**ckb.L (creatine kinase), Xenopus laevis**

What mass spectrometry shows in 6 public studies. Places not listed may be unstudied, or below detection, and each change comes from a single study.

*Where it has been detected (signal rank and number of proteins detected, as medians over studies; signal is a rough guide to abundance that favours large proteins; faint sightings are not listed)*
• animal cap blastomeres; rank 26 of 740 (1 study)
• D11 blastomere; rank 72 of 430 (1 study)
• blastomeres; rank 54 of 100 (1 study)

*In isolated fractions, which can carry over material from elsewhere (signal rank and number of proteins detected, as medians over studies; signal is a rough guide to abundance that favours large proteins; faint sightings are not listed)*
• D11 blastomere, aspirated subcellular portion; rank 25 of 1200 (1 study)
• egg extract, sucrose gradient fraction; rank 490 of 2000 (1 study)

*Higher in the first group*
• Xenopus laevis A6-MCI kidney epithelial cells (inducible Multicilin); dexamethasone (48 h) vs not induced: 2.1× (n=3)
• Xenopus laevis A6-MCI kidney epithelial cells (inducible Multicilin); dexamethasone (72 h) vs not induced: 3.3× (n=3)

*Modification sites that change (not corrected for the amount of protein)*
• S15 phosphorylation (A0A974C888): progesterone-matured Xenopus laevis oocytes injected with HA-TRIM21 mRNA; Gwl depletion vs control antibody, at germinal vesicle breakdown: 2.6× lower (n=5)
• S15 phosphorylation (A0A974C888): progesterone-matured Xenopus laevis oocytes injected with HA-TRIM21 mRNA; Gwl depletion vs control antibody, 4 h after germinal vesicle breakdown: 3.1× lower (n=5)
• Y14 phosphorylation (A0A974C888): progesterone-matured Xenopus laevis oocytes injected with HA-TRIM21 mRNA; Gwl depletion vs control antibody, at germinal vesicle breakdown: 2.8× lower (n=5)
• Y14 phosphorylation (A0A974C888): progesterone-matured Xenopus laevis oocytes injected with HA-TRIM21 mRNA; Gwl depletion vs control antibody, 4 h after germinal vesicle breakdown: 3× lower (n=5)